**PRL1 – Protein pleiotropic regulatory locus 1 in Arabidopsis thaliana**

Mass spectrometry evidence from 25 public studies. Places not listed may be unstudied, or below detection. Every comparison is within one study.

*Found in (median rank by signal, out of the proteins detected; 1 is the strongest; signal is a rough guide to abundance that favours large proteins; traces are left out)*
* embryo	rank 740 of 1900 (1 study)
* mature pollen	rank 1500 of 3700 (1 study)
* seedling	rank 2200 of 5200 (8 studies, middle half 1700 to 3300)
* cell suspension culture	rank 2100 of 4800 (1 study)
* root	rank 2500 of 6200 (4 studies, 1700 to 3500)
* seed	rank 2800 of 7800 (1 study)
* leaf	rank 2200 of 4300 (1 study)
* whole plant	rank 3000 of 4600 (5 studies, 1900 to 5600)
* shoot	rank 3000 of 4400 (3 studies, 2000 to 3300)

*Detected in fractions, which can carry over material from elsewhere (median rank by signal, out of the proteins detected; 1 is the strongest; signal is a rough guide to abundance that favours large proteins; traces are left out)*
* leaf nuclei, nuclear extract	rank 170 of 1600 (1 study)
* inflorescence, nuclei-enriched extract	rank 340 of 3200 (1 study)
* cultured cells, clathrin-coated vesicles	rank 740 of 3400 (1 study)
* leaf, cell wall	rank 610 of 2300 (1 study)

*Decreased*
* carbon starvation vs control with carbon — Arabidopsis thaliana Col-0 plants — quantified only in control (n=4)
* nitrogen starvation vs control with nitrogen — Arabidopsis thaliana Col-0 plants — 1.7× (n=4)
* nitrogen starvation vs control with nitrogen, in atg7 knockout — Arabidopsis thaliana plants — 4.4× (n=4)